A0A5F9D173 Glutamate dehydrogenase (NAD(P)(+)) in Oryctolagus cuniculus

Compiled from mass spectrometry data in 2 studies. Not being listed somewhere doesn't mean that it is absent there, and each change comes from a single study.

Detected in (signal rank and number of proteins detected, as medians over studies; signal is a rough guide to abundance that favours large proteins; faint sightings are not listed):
- liver: rank 6 of 1100 (1 study)
- liver (Oryctolagus cuniculus with Rabbit haemorrhagic disease virus): rank 9 of 1200 (1 study)
- heart left ventricle: rank 250 of 4300 (1 study)